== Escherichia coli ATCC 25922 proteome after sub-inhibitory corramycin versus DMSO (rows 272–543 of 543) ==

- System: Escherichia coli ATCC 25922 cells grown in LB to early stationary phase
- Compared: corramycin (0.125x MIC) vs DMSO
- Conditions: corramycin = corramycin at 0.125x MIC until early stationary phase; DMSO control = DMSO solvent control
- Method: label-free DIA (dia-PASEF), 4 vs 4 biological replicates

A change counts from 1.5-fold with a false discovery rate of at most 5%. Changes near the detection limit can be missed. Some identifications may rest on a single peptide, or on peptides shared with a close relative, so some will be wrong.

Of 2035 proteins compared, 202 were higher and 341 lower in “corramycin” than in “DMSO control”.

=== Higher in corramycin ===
- Guanylate kinase (gmk) — 1.6x, 4/4 agree, q=0.001
- Protein YjdM (yjdM) — 1.6x, 4/4 agree, q=4e-05
- Nucleoid-associated protein YbaB (ybaB) — 1.6x, 4/4 agree, q=8e-05
- Ribosomal RNA large subunit methyltransferase J (rlmJ) — 1.6x, 4/4 agree, q=2e-05
- 3-hydroxydecanoyl-[acyl-carrier-protein] dehydratase (fabA) — 1.6x, 4/4 agree, q=5e-06
- Large ribosomal subunit protein uL18 (rplR) — 1.6x, 4/4 agree, q=1e-07
- Ribonuclease D (rnd) — 1.6x, 4/4 agree, q=0.05
- Uncharacterized HTH-type transcriptional regulator YieP (yieP) — 1.6x, 4/4 agree, q=0.003
- Large ribosomal subunit protein uL16 (rplP) — 1.6x, 4/4 agree, q=5e-07
- Probable ATP-binding protein YbiT (ybiT) — 1.6x, 4/4 agree, q=7e-05
- tRNA uridine 5-carboxymethylaminomethyl modification enzyme MnmG (mnmG) — 1.6x, 4/4 agree, q=2e-05
- Small ribosomal subunit protein uS5 (rpsE) — 1.6x, 4/4 agree, q=4e-07
- CDP-diacylglycerol pyrophosphatase (cdh) — 1.6x, 4/4 agree, q=0.0004
- Trigger factor (tig) — 1.6x, 4/4 agree, q=1e-07
- RNA-binding protein Hfq (hfq) — 1.6x, 4/4 agree, q=0.002
- Large ribosomal RNA subunit accumulation protein YceD (yceD) — 1.6x, 4/4 agree, q=7e-06
- Sulfate-binding protein (sbp) — 1.6x, 4/4 agree, q=0.02
- Fe(3+) dicitrate transport protein FecA (fecA) — 1.6x, 4/4 agree, q=0.01
- tRNA pseudouridine synthase A (truA) — 1.6x, 4/4 agree, q=0.0002
- Large ribosomal subunit protein bL27 (rpmA) — 1.6x, 4/4 agree, q=5e-06
- Ribosome-binding ATPase YchF (ychF) — 1.6x, 4/4 agree, q=2e-06
- ATP-dependent dethiobiotin synthetase BioD 1 (bioD1) — 1.6x, 4/4 agree, q=0.006
- Small ribosomal subunit protein uS12 (rpsL) — 1.6x, 4/4 agree, q=2e-05
- Large ribosomal subunit protein uL2 (rplB) — 1.6x, 4/4 agree, q=2e-07
- Cellulose synthase catalytic subunit [UDP-forming] (bcsA) — 1.6x, 4/4 agree, q=4e-05
- Small ribosomal subunit protein uS4 (rpsD) — 1.6x, 4/4 agree, q=9e-08
- Large ribosomal subunit protein uL15 (rplO) — 1.6x, 4/4 agree, q=9e-08
- Dipeptide and tripeptide permease A (dtpA) — 1.6x, 4/4 agree, q=0.03
- D-methionine transport system permease protein MetI (metI) — 1.6x, 4/4 agree, q=0.006
- Large ribosomal subunit protein bL21 (rplU) — 1.6x, 4/4 agree, q=6e-06
- Adenylosuccinate lyase (purB) — 1.6x, 4/4 agree, q=1e-06
- Nucleoside-specific channel-forming protein Tsx (tsx) — 1.6x, 4/4 agree, q=0.0009
- Anaerobic ribonucleoside-triphosphate reductase (nrdD) — 1.6x, 4/4 agree, q=3e-05
- Cell division protein FtsN (ftsN) — 1.6x, 4/4 agree, q=0.003
- Penicillin-binding protein 1A (mrcA) — 1.6x, 4/4 agree, q=0.006
- Large ribosomal subunit protein bL31 (rpmE) — 1.5x, 4/4 agree, q=9e-05
- Multidrug export protein EmrA (emrA) — 1.5x, 4/4 agree, q=1e-05
- ATP-binding protein Uup (uup) — 1.5x, 4/4 agree, q=0.0001
- Exodeoxyribonuclease 7 small subunit (xseB) — 1.5x, 4/4 agree, q=0.002
- Guanine deaminase (guaD) — 1.5x, 4/4 agree, q=0.003
- Ribonucleoside-diphosphate reductase 1 subunit beta (nrdB) — 1.5x, 4/4 agree, q=1e-06
- Large ribosomal subunit protein bL19 (rplS) — 1.5x, 4/4 agree, q=2e-06
- Elongation factor G (fusA) — 1.5x, 4/4 agree, q=3e-07
- Large ribosomal subunit protein bL17 (rplQ) — 1.5x, 4/4 agree, q=3e-06
- C4-dicarboxylic acid transporter DauA (dauA) — 1.5x, 4/4 agree, q=7e-05
- Small ribosomal subunit protein uS7 (rpsG) — 1.5x, 4/4 agree, q=2e-07
- Large ribosomal subunit protein uL14 (rplN) — 1.5x, 4/4 agree, q=5e-06
- Proline/betaine transporter (proP) — 1.5x, 4/4 agree, q=0.01
- Small ribosomal subunit protein bS20 (rpsT) — 1.5x, 4/4 agree, q=9e-06
- Uncharacterized protein YibN (yibN) — 1.5x, 4/4 agree, q=0.0006
- Uncharacterized HTH-type transcriptional regulator YdjF (ydjF) — 1.5x, 4/4 agree, q=0.03
- Small ribosomal subunit protein uS2 (rpsB) — 1.5x, 4/4 agree, q=5e-06
- Small ribosomal subunit protein uS15 (rpsO) — 1.5x, 4/4 agree, q=2e-07
- Low-affinity inorganic phosphate transporter PitA (pitA) — 1.5x, 4/4 agree, q=3e-05
- Crotonobetainyl-CoA reductase (caiA) — 1.5x, 4/4 agree, q=0.03
- Outer membrane protein X (ompX) — 1.5x, 4/4 agree, q=0.001
- Probable ATP-binding protein YheS (yheS) — 1.5x, 4/4 agree, q=0.0008
- Phosphatase NudJ (nudJ) — 1.5x, 4/4 agree, q=0.0002
- tRNA (guanosine(18)-2'-O)-methyltransferase (trmH) — 1.5x, 4/4 agree, q=0.02
- tRNA (guanine-N(1)-)-methyltransferase (trmD) — 1.5x, 4/4 agree, q=0.0004
- Proline-specific permease ProY (proY) — 1.5x, 4/4 agree, q=0.05
- Type II NADH:quinone oxidoreductase (ndh) — 1.5x, 4/4 agree, q=0.0007
- Dihydroneopterin aldolase (folB) — 1.5x, 4/4 agree, q=0.001
- Protein YecM (yecM) — 1.5x, 4/4 agree, q=0.01
- Large ribosomal subunit protein uL22 (rplV) — 1.5x, 4/4 agree, q=7e-07
- Small ribosomal subunit protein uS17 (rpsQ) — 1.5x, 4/4 agree, q=1e-05
- Fructose-1,6-bisphosphatase 1 class 2 (glpX) — 1.5x, 4/4 agree, q=2e-05
- Bacterial non-heme ferritin (ftnA) — 1.5x, 4/4 agree, q=1e-05
- tRNA threonylcarbamoyladenosine biosynthesis protein TsaB (tsaB) — 1.5x, 4/4 agree, q=2e-05
- UPF0114 protein YqhA (yqhA) — 1.5x, 4/4 agree, q=0.02
- Translation initiation factor IF-2 (infB) — 1.5x, 4/4 agree, q=8e-07

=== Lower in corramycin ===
- Cytochrome bd-I ubiquinol oxidase subunit 2 (cydB) — 2.3x, 4/4 agree, q=9e-08
- Ferric enterobactin-binding periplasmic protein FepB (fepB) — 2.3x, 4/4 agree, q=0.005
- Ribosome-associated ATPase (rbbA) — 2.3x, 4/4 agree, q=0.0002
- PEP-dependent dihydroxyacetone kinase, dihydroxyacetone-binding subunit DhaK (dhaK) — 2.3x, 4/4 agree, q=5e-06
- Glycogen phosphorylase (glgP) — 2.3x, 4/4 agree, q=2e-06
- Asparagine synthetase B [glutamine-hydrolyzing] (asnB) — 2.2x, 4/4 agree, q=3e-08
- Uncharacterized protein YecA (yecA) — 2.2x, 4/4 agree, q=4e-06
- Glucose-1-phosphate adenylyltransferase (glgC) — 2.2x, 4/4 agree, q=2e-07
- Protein YgiW (ygiW) — 2.2x, 4/4 agree, q=0.009
- Periplasmic oligopeptide-binding protein OppA (oppA) — 2.2x, 4/4 agree, q=2e-07
- Isoaspartyl peptidase (iaaA) — 2.2x, 4/4 agree, q=0.0003
- Probable ATP-dependent transporter SufC (sufC) — 2.2x, 4/4 agree, q=0.0007
- Citrate lyase subunit beta (citE) — 2.2x, 4/4 agree, q=0.001
- Aminomethyltransferase (gcvT) — 2.2x, 4/4 agree, q=1e-08
- HTH-type transcriptional regulator IscR (iscR) — 2.2x, 4/4 agree, q=0.001
- 5-keto-4-deoxy-D-glucarate aldolase (garL) — 2.2x, 4/4 agree, q=2e-05
- Cell division topological specificity factor (minE) — 2.2x, 4/4 agree, q=4e-07
- Aspartate aminotransferase (aspC) — 2.2x, 4/4 agree, q=3e-09
- Phosphoribosylaminoimidazole-succinocarboxamide synthase (purC) — 2.2x, 4/4 agree, q=7e-08
- Acetyl-coenzyme A synthetase (acs) — 2.2x, 4/4 agree, q=4e-06
- L-fuculokinase (fucK) — 2.2x, 3/3 agree, q=0.04
- Integration host factor subunit beta (ihfB) — 2.2x, 4/4 agree, q=2e-06
- Quinone-dependent D-lactate dehydrogenase (dld) — 2.1x, 4/4 agree, q=5e-08
- Ferrienterobactin receptor (fepA) — 2.1x, 4/4 agree, q=1e-05
- Arabinose operon regulatory protein (araC) — 2.1x, 2/2 agree, q=0.007
- Uncharacterized lipoprotein YeaY (yeaY) — 2.1x, 4/4 agree, q=4e-06
- Zinc/cadmium/lead-transporting P-type ATPase (zntA) — 2.1x, 4/4 agree, q=6e-07
- Metalloprotease LoiP (loiP) — 2.1x, 4/4 agree, q=0.05
- Quinone reductase (chrR) — 2.1x, 4/4 agree, q=1e-05
- Universal stress protein C (uspC) — 2.1x, 4/4 agree, q=3e-06
- Putative NAD(P)H nitroreductase YdjA (ydjA) — 2.1x, 4/4 agree, q=4e-07
- Threonine synthase (thrC) — 2.1x, 4/4 agree, q=3e-07
- Uncharacterized protein YbeL (ybeL) — 2.1x, 4/4 agree, q=9e-07
- Aspartate--ammonia ligase (asnA) — 2.1x, 4/4 agree, q=3e-07
- Alpha-D-glucose 1-phosphate phosphatase YihX (yihX) — 2.1x, 4/4 agree, q=6e-05
- NADPH-dependent ferric-chelate reductase (yqjH) — 2.1x, 4/4 agree, q=5e-05
- Undecaprenyl-phosphate 4-deoxy-4-formamido-L-arabinose transferase (arnC) — 2.1x, 4/4 agree, q=0.0007
- 1-deoxyxylulose-5-phosphate synthase YajO (yajO) — 2.1x, 4/4 agree, q=2e-06
- Putative phosphotransferase IIA component SgcA (sgcA) — 2.1x, 4/4 agree, q=0.002
- Glutamate/aspartate import permease protein GltK (gltK) — 2x, 3/3 agree, q=0.01
- Tryptophanase (tnaA) — 2x, 4/4 agree, q=1e-05
- Formate dehydrogenase H (fdhF) — 2x, 4/4 agree, q=4e-05
- Melibiose operon regulatory protein (melR) — 2x, 4/4 agree, q=0.03
- DNA mismatch repair protein MutH (mutH) — 2x, 4/4 agree, q=0.008
- Oxidoreductase UcpA (ucpA) — 2x, 4/4 agree, q=1e-07
- Pyridoxine 4-dehydrogenase (pdxI) — 2x, 4/4 agree, q=1e-05
- Alpha-2-macroglobulin (yfhM) — 2x, 4/4 agree, q=2e-05
- G/U mismatch-specific DNA glycosylase (mug) — 2x, 4/4 agree, q=5e-05
- DNA-binding transcriptional activator EvgA (evgA) — 2x, 4/4 agree, q=0.0003
- Bacterial microcompartment shell protein EutL (eutL) — 2x, 2/2 agree, q=0.02
- Lactose operon repressor (lacI) — 2x, 4/4 agree, q=0.0005
- Putative oxidoreductase YceM (yceM) — 2x, 4/4 agree, q=4e-05
- Type I restriction enzyme EcoKI endonuclease subunit (hsdR) — 2x, 4/4 agree, q=0.0001
- Uncharacterized protein YobB (yobB) — 2x, 4/4 agree, q=0.01
- Sensor histidine kinase BtsS (btsS) — 2x, 4/4 agree, q=0.002
- Universal stress protein E (uspE) — 2x, 4/4 agree, q=4e-07
- Ferric enterobactin transport ATP-binding protein FepC (fepC) — 2x, 3/3 agree, q=0.004
- D-galactose/methyl-galactoside binding periplasmic protein MglB (mglB) — 1.9x, 4/4 agree, q=6e-07
- L-fucose mutarotase (fucU) — 1.9x, 4/4 agree, q=6e-06
- Citrate synthase (gltA) — 1.9x, 4/4 agree, q=2e-06
- Malate dehydrogenase (mdh) — 1.9x, 4/4 agree, q=3e-08
- Ribose operon repressor (rbsR) — 1.9x, 4/4 agree, q=0.0008
- Protein UshA (ushA) — 1.9x, 4/4 agree, q=1e-05
- Inhibitor of vertebrate lysozyme (ivy) — 1.9x, 4/4 agree, q=0.0001
- Beta-barrel assembly-enhancing protease (bepA) — 1.9x, 4/4 agree, q=4e-06
- Glycogen synthase (glgA) — 1.9x, 4/4 agree, q=1e-05
- Molybdenum cofactor guanylyltransferase (mobA) — 1.9x, 4/4 agree, q=0.005
- Formate hydrogenlyase subunit 7 (hycG) — 1.9x, 3/3 agree, q=0.003
- D-tagatose-1,6-bisphosphate aldolase subunit KbaZ (kbaZ) — 1.9x, 4/4 agree, q=0.02
- Glucarate dehydratase (gudD) — 1.9x, 4/4 agree, q=2e-05
- DNA protection during starvation protein (dps) — 1.9x, 4/4 agree, q=2e-06
- TorCAD operon transcriptional regulatory protein TorR (torR) — 1.9x, 4/4 agree, q=0.01
- Fatty acid oxidation complex subunit alpha (fadJ) — 1.9x, 4/4 agree, q=0.0003
- Thiosulfate-binding protein (cysP) — 1.9x, 4/4 agree, q=5e-05
- Putative transport protein YidE (yidE) — 1.9x, 4/4 agree, q=0.0003
- Septum site-determining protein MinD (minD) — 1.9x, 4/4 agree, q=9e-08
- Succinate--CoA ligase [ADP-forming] subunit alpha (sucD) — 1.9x, 4/4 agree, q=6e-06
- Uncharacterized protein YggM (yggM) — 1.9x, 4/4 agree, q=8e-08
- (S)-ureidoglycine aminohydrolase (allE) — 1.9x, 3/3 agree, q=0.02
- Uncharacterized isomerase YddE (yddE) — 1.8x, 3/3 agree, q=0.02
- Glutathione S-transferase GstB (gstB) — 1.8x, 4/4 agree, q=5e-07
- Disulfide-bond oxidoreductase YghU (yghU) — 1.8x, 4/4 agree, q=0.005
- Protein YciI (yciI) — 1.8x, 4/4 agree, q=2e-06
- Probable zinc protease PqqL (pqqL) — 1.8x, 4/4 agree, q=0.0006
- HTH-type transcriptional regulator GalR (galR) — 1.8x, 4/4 agree, q=0.01
- Biopolymer transport protein ExbD (exbD) — 1.8x, 4/4 agree, q=0.001
- Uncharacterized protein YbjD (ybjD) — 1.8x, 4/4 agree, q=5e-05
- Succinate--CoA ligase [ADP-forming] subunit beta (sucC) — 1.8x, 4/4 agree, q=9e-06
- Glutaredoxin 2 (grxB) — 1.8x, 4/4 agree, q=2e-06
- Glycerophosphodiester phosphodiesterase, periplasmic (glpQ) — 1.8x, 4/4 agree, q=1e-05
- PTS system N-acetylglucosamine-specific EIICBA component (nagE) — 1.8x, 4/4 agree, q=1e-05
- GTP pyrophosphokinase (relA) — 1.8x, 4/4 agree, q=2e-05
- Putative NAD(P)-binding protein YraR (yraR) — 1.8x, 3/3 agree, q=0.03
- Xylose isomerase (xylA) — 1.8x, 4/4 agree, q=0.02
- Uncharacterized protein YjgR (yjgR) — 1.8x, 4/4 agree, q=5e-05
- Ecotin (eco) — 1.8x, 4/4 agree, q=2e-06
- Protein YchN (ychN) — 1.8x, 4/4 agree, q=2e-06
- Antitoxin PrlF (prlF) — 1.8x, 3/3 agree, q=0.04
- Bifunctional uridylyltransferase/uridylyl-removing enzyme (glnD) — 1.8x, 4/4 agree, q=0.001
- Non-specific ribonucleoside hydrolase RihC (rihC) — 1.8x, 4/4 agree, q=3e-05
- Xaa-Pro aminopeptidase (pepP) — 1.8x, 4/4 agree, q=2e-06
- Transcriptional regulatory protein BasR (basR) — 1.8x, 4/4 agree, q=0.02
- Stationary-phase-induced ribosome-associated protein (sra) — 1.8x, 4/4 agree, q=2e-05
- Pseudouridine-5'-phosphate glycosidase (psuG) — 1.8x, 4/4 agree, q=0.0009
- Protein QmcA (qmcA) — 1.8x, 4/4 agree, q=0.0004
- ABC transporter ATP-binding protein ModF (modF) — 1.8x, 4/4 agree, q=0.003
- Glycosyl hydrolase DigH (digH) — 1.7x, 3/3 agree, q=0.03
- Uncharacterized protein YjhP (yjhP) — 1.7x, 4/4 agree, q=7e-05
- 2',3'-cyclic-nucleotide 2'-phosphodiesterase/3'-nucleotidase (cpdB) — 1.7x, 4/4 agree, q=3e-06
- Mannitol-1-phosphate 5-dehydrogenase (mtlD) — 1.7x, 4/4 agree, q=3e-05
- Protein/nucleic acid deglycase 3 (yajL) — 1.7x, 4/4 agree, q=0.0002
- Chaperone protein ClpB (clpB) — 1.7x, 4/4 agree, q=5e-08
- Protein YagJ (yagJ) — 1.7x, 3/3 agree, q=0.04
- Curved DNA-binding protein (cbpA) — 1.7x, 4/4 agree, q=8e-05
- PTS system mannitol-specific EIICBA component (mtlA) — 1.7x, 4/4 agree, q=6e-05
- Phosphohistidine phosphatase SixA (sixA) — 1.7x, 4/4 agree, q=0.006
- Uncharacterized HTH-type transcriptional regulator YafC (yafC) — 1.7x, 4/4 agree, q=0.003
- Bifunctional NAD(P)H-hydrate repair enzyme Nnr (nnr) — 1.7x, 4/4 agree, q=0.002
- D-serine transporter DsdX (dsdX) — 1.7x, 4/4 agree, q=0.009
- Small heat shock protein IbpA (ibpA) — 1.7x, 4/4 agree, q=4e-05
- L-fucose isomerase (fucI) — 1.7x, 4/4 agree, q=5e-05
- Uncharacterized protein YhiI (yhiI) — 1.7x, 4/4 agree, q=1e-05
- Biopolymer transport protein ExbB (exbB) — 1.7x, 4/4 agree, q=5e-06
- Phosphoenolpyruvate synthase (ppsA) — 1.7x, 4/4 agree, q=4e-07
- Flavodoxin YqcA (yqcA) — 1.7x, 4/4 agree, q=0.003
- Phosphoenolpyruvate synthase regulatory protein (ppsR) — 1.7x, 4/4 agree, q=0.0001
- Intermembrane phospholipid transporter YhdP (yhdP) — 1.7x, 4/4 agree, q=0.0006
- Glutamate decarboxylase beta (gadB) — 1.7x, 4/4 agree, q=8e-05
- Oxidoreductase YdhF (ydhF) — 1.7x, 4/4 agree, q=0.004
- Putative glucose-6-phosphate 1-epimerase (yeaD) — 1.7x, 4/4 agree, q=1e-06
- Transcriptional regulatory protein BtsR (btsR) — 1.7x, 4/4 agree, q=0.001
- Protein YeeZ (yeeZ) — 1.7x, 4/4 agree, q=5e-06
- HTH-type transcriptional regulator GgaR (ggaR) — 1.7x, 4/4 agree, q=0.008
- Uncharacterized protein YjeI (yjeI) — 1.7x, 4/4 agree, q=0.02
- PTS system mannose-specific EIID component (manZ) — 1.7x, 4/4 agree, q=8e-07
- Uncharacterized protein YcbJ (ycbJ) — 1.7x, 4/4 agree, q=0.0004
- Uncharacterized oxidoreductase YgjR (ygjR) — 1.7x, 4/4 agree, q=0.002
- 2-oxoglutarate dehydrogenase E1 component (sucA) — 1.7x, 4/4 agree, q=1e-05
- Ribosome-associated inhibitor A (raiA) — 1.7x, 4/4 agree, q=0.0001
- 1-(5-phosphoribosyl)-5-[(5-phosphoribosylamino)methylideneamino] imidazole-4-carboxamide isomerase (hisA) — 1.6x, 4/4 agree, q=0.002
- Methylglyoxal reductase DkgA (dkgA) — 1.6x, 4/4 agree, q=0.0007
- Inner membrane transport permease YhhJ (yhhJ) — 1.6x, 4/4 agree, q=0.02
- Uncharacterized protein YtfJ (ytfJ) — 1.6x, 4/4 agree, q=0.006
- PTS system mannose-specific EIIAB component (manX) — 1.6x, 4/4 agree, q=1e-06
- tRNA-modifying protein YgfZ (ygfZ) — 1.6x, 4/4 agree, q=0.002
- Tryptophan synthase alpha chain (trpA) — 1.6x, 4/4 agree, q=0.007
- L-asparaginase 2 (ansB) — 1.6x, 4/4 agree, q=5e-06
- Quinone oxidoreductase 1 (qorA) — 1.6x, 4/4 agree, q=1e-05
- Psp operon transcriptional activator (pspF) — 1.6x, 4/4 agree, q=0.01
- HTH-type transcriptional repressor CsqR (csqR) — 1.6x, 4/4 agree, q=0.02
- Uncharacterized protein YoaC (yoaC) — 1.6x, 4/4 agree, q=0.02
- Bifunctional glutamine synthetase adenylyltransferase/adenylyl-removing enzyme (glnE) — 1.6x, 4/4 agree, q=0.0002
- Low specificity L-threonine aldolase (ltaE) — 1.6x, 4/4 agree, q=6e-06
- Phospho-2-dehydro-3-deoxyheptonate aldolase, Phe-sensitive (aroG) — 1.6x, 4/4 agree, q=0.002
- Inner membrane protein YagU (yagU) — 1.6x, 4/4 agree, q=3e-06
- D-aminoacyl-tRNA deacylase (dtd) — 1.6x, 4/4 agree, q=0.009
- NAD(P)H dehydrogenase (quinone) (wrbA) — 1.6x, 4/4 agree, q=1e-05
- Dipeptide and tripeptide permease B (dtpB) — 1.6x, 4/4 agree, q=1e-05
- Uncharacterized protein YdjY (ydjY) — 1.6x, 3/3 agree, q=0.04
- Alanine racemase, catabolic (dadX) — 1.6x, 4/4 agree, q=0.005
- Glutamate-pyruvate aminotransferase AlaC (alaC) — 1.6x, 4/4 agree, q=3e-06
- UPF0502 protein YceH (yceH) — 1.6x, 4/4 agree, q=9e-06
- HTH-type transcriptional regulator YjdC (yjdC) — 1.6x, 4/4 agree, q=0.004
- Citrate lyase acyl carrier protein (citD) — 1.6x, 4/4 agree, q=0.008
- Superoxide dismutase [Mn] (sodA) — 1.6x, 4/4 agree, q=0.0003
- 7alpha-hydroxysteroid dehydrogenase (hdhA) — 1.6x, 4/4 agree, q=0.0001
- Tryptophan synthase beta chain (trpB) — 1.6x, 4/4 agree, q=0.007
- Oxaloacetate tautomerase YcgM (ycgM) — 1.6x, 4/4 agree, q=0.003
- Uncharacterized protein YgiM (ygiM) — 1.6x, 4/4 agree, q=0.0001
- Osmotically-inducible putative lipoprotein OsmE (osmE) — 1.6x, 4/4 agree, q=0.0002
- Ribonuclease R (rnr) — 1.6x, 4/4 agree, q=0.0002
- Protein MalY (malY) — 1.6x, 4/4 agree, q=0.02
- ATP-dependent 6-phosphofructokinase isozyme 2 (pfkB) — 1.5x, 4/4 agree, q=2e-05
- Pyrimidine-specific ribonucleoside hydrolase RihA (rihA) — 1.5x, 4/4 agree, q=0.0002
- Tryptophan biosynthesis protein TrpCF (trpC) — 1.5x, 4/4 agree, q=0.02
- Galactonate operon transcriptional repressor (dgoR) — 1.5x, 4/4 agree, q=0.0004
- Putative monooxygenase YdhR (ydhR) — 1.5x, 4/4 agree, q=0.02
- Molybdate-binding protein ModA (modA) — 1.5x, 4/4 agree, q=0.002
- Cardiolipin synthase A (clsA) — 1.5x, 4/4 agree, q=0.01
- Ketol-acid reductoisomerase (NADP(+)) (ilvC) — 1.5x, 4/4 agree, q=3e-05
- Cell division protein YtfB (ytfB) — 1.5x, 4/4 agree, q=0.03
- Uracil-DNA glycosylase (ung) — 1.5x, 4/4 agree, q=0.001
- Glutamine transport system permease protein GlnP (glnP) — 1.5x, 4/4 agree, q=0.001
- 3',5'-cyclic adenosine monophosphate phosphodiesterase CpdA (cpdA) — 1.5x, 4/4 agree, q=0.01
- Tryptophan-specific transport protein (mtr) — 1.5x, 4/4 agree, q=0.001
- PTS system glucitol/sorbitol-specific EIIA component (srlB) — 1.5x, 4/4 agree, q=0.02
- Phage shock protein C (pspC) — 1.5x, 4/4 agree, q=0.02
- Uncharacterized oxidoreductase YdgJ (ydgJ) — 1.5x, 4/4 agree, q=0.0002
- PF03932 family protein CutC (cutC) — 1.5x, 4/4 agree, q=0.01
- NADH-quinone oxidoreductase subunit J (nuoJ) — 1.5x, 4/4 agree, q=8e-06
- Copper-exporting P-type ATPase (copA) — 1.5x, 4/4 agree, q=5e-05
- NAD(P) transhydrogenase subunit alpha (pntA) — 1.5x, 4/4 agree, q=3e-05
- dCTP deaminase (dcd) — 1.5x, 4/4 agree, q=5e-05
- Fumarate and nitrate reduction regulatory protein (fnr) — 1.5x, 4/4 agree, q=0.0002
- Epimerase family protein YfcH (yfcH) — 1.5x, 4/4 agree, q=0.0006
- Pyrimidine/purine nucleotide 5'-monophosphate nucleosidase (ppnN) — 1.5x, 4/4 agree, q=1e-05
- Protein YceI (yceI) — 1.5x, 4/4 agree, q=0.006
- Glyoxylate/hydroxypyruvate reductase A (ghrA) — 1.5x, 4/4 agree, q=0.01
- Uncharacterized N-acetyltransferase YhbS (yhbS) — 1.5x, 4/4 agree, q=0.0004
- Hydroxyacylglutathione hydrolase GloC (gloC) — 1.5x, 4/4 agree, q=0.007
- Aspartate-semialdehyde dehydrogenase (asd) — 1.5x, 4/4 agree, q=5e-05